Title: Escherichia coli nuoF – NADH-quinone oxidoreductase subunit F [P31979]

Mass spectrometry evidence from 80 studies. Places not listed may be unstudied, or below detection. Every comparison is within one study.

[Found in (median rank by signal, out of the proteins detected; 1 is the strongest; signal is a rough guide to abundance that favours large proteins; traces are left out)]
• cultured cells (Escherichia coli with Piromyces finnis) [#110 of 1600 (1 study)]
• cultured cells (Escherichia coli with Escherichia virus T7) [#330 of 2700 (1 study)]
• cultured cells [#330 of 1600 (67 studies, middle half 270 to 430)]
• cultured cells (Escherichia coli with Escherichia phage hildybeyeler) [#600 of 2400 (1 study)]
• biofilm [#670 of 2100 (2 studies, 330 to 1000)]
• adhered cells [#480 of 1000 (1 study)]
• cultured cells (Escherichia coli with Eggerthella lenta) [#620 of 1300 (1 study)]
• SNU-C5 cells (Homo sapiens with Escherichia coli) [#5600 of 9100 (1 study)]

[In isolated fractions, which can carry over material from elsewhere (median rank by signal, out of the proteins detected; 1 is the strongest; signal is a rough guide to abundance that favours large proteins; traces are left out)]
• cultured cells, membrane vesicles, gradient fraction 2 [#48 of 760 (1 study)]
• cultured cells, Tris/Triton X-100-soluble fraction [#57 of 820 (1 study)]
• cultured cells, membrane vesicles, gradient fraction 5 [#120 of 2000 (1 study)]
• cultured cells, membrane vesicles, gradient fraction 3 [#110 of 1600 (1 study)]
• cultured cells, membrane vesicles, gradient fraction 4 [#120 of 2000 (1 study)]
• cultured cells, membrane vesicles, gradient fraction 6 [#140 of 2000 (1 study)]
• cultured cells, membrane vesicles, gradient fraction 11 [#160 of 1900 (1 study)]
• cultured cells, outer membrane [#77 of 400 (1 study)]
• cultured cells, membranes [#170 of 1600 (2 studies, 110 to 230)]
• cultured cells, 30S ribosomal particles [#140 of 1000 (1 study)]
• cultured cells, 20S particles [#150 of 1100 (1 study)]
• cultured cells, membrane vesicles, gradient fraction 7 [#200 of 2000 (1 study)]
• cultured cells, 50S ribosomal particles [#150 of 860 (1 study)]
• cultured cells, 40S particles [#170 of 1000 (1 study)]
• cultured cells, inclusion bodies [#220 of 1100 (1 study)]
• cultured cells, insoluble fraction [#310 of 2000 (2 studies, 160 to 450)]
• cultured cells, membrane vesicles, gradient fraction 8 [#310 of 2000 (1 study)]
• cultured cells, soluble high molecular weight fraction [#470 of 1800 (1 study)]
• cultured cells, protein aggregates [#590 of 2400 (1 study)]
• cultured cells, soluble fraction [#570 of 2100 (1 study)]

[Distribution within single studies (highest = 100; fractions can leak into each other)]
• fractions of cultured cells: membrane vesicles, gradient fraction 2 100, membrane vesicles, gradient fraction 4 75, membrane vesicles, gradient fraction 5 73, membrane vesicles, gradient fraction 3 71, down to membrane vesicles 28
• fractions of cultured cells: Tris/Triton X-100-soluble fraction 100, Tris/SDS-soluble fraction 11, Tris-soluble fraction 9

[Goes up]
• Escherichia coli K-12 MG1655 cells grown in MOPS glucose minimal medium; aerobic vs anaerobic growth, wild type: 1.9-fold (n=3)
• Escherichia coli K-12 DH5α cells grown in M9LB medium; exponential phase vs lag phase: 1.5-fold (n=3)
• Escherichia coli ATCC 25922 grown to early stationary phase in Mueller-Hinton broth; nitroxoline-resistant mutant M10 vs wild type: 1.5-fold (n=4)
• Escherichia coli BW25113 cells grown anaerobically in LB with nitrate; tusA deletion vs wild type: 1.7-fold (n=3)
• engineered formatotrophic Escherichia coli K4 strains; evolved K4Me1 vs K4e parental strain: 1.7-fold (n=3)
• engineered formatotrophic Escherichia coli K4 strains; evolved K4Me2 vs K4e parental strain: 1.7-fold (n=3)
• Escherichia coli BLR(DE3) cells grown in Luria Bertani broth; stationary phase (22 h) vs exponential phase (3 h): 2.4-fold (n=5)
• human SNU-C5 colorectal cancer cells; EPEC-1 TirAA infection (2 h) vs uninfected: 11-fold (n=2)

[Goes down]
• Escherichia coli K-12 MG1655 cells; L31 deletion vs wild type: 1.6-fold (n=3)
• Escherichia coli K-12 cells; norvaline added vs no addition, editing-deficient IleRS: 1.5-fold (n=4)
• Escherichia coli K12 cells recovered from titanium discs after 24 h; nanopillar surface NW-850-5 vs smooth titanium control surface: 1.6-fold (n=3)
• uropathogenic Escherichia coli CFT073 cells grown in MOPS glucose minimal medium; fur deletion vs wild type, anaerobic growth: 3.1-fold (n=3)
• Escherichia coli K-12 MG1655 cells grown in MOPS glucose minimal medium; fur deletion vs wild type, anaerobic growth: 3.3-fold (n=3)
• Escherichia coli K-12 MG1655 cells grown in MOPS glucose minimal medium; fur deletion vs wild type, aerobic growth: 3.9-fold (n=3)
• Escherichia coli K-12 cells growing in LB; 90 min outgrowth vs stationary phase (0 min): 4.4-fold (n=2)
• Escherichia coli K-12 DH5α cells grown in M9LB medium; early stationary phase vs exponential phase: 1.7-fold (n=3)
• OOPS interphase (protein-RNA adducts) from UV-cross-linked Escherichia coli K-12 DH5α cells grown in M9LB medium; early stationary phase vs exponential phase: 1.5-fold (n=3)
• Escherichia coli K-12 MG1655 cells grown in Gutnick minimal medium and nitrogen-starved for 24 h; hfq deletion vs wild type: 1.5-fold (n=3)
• Escherichia coli K-12 MG1655 cultures; lon E240K suppressor vs rnpA49 parent, both at 40 C: 1.3-fold (n=2)
• Escherichia coli BW25113 cells grown anaerobically in LB with nitrate; 2,2'-dipyridyl (iron chelation) vs no chelator, in tusA deletion: 2.4-fold (n=3)

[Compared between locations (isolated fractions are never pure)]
• Escherichia coli K-12 MG1655 cells grown in LB to early stationary phase; Tris/Triton X-100-soluble fraction vs Tris-soluble fraction: 15-fold higher (n=3)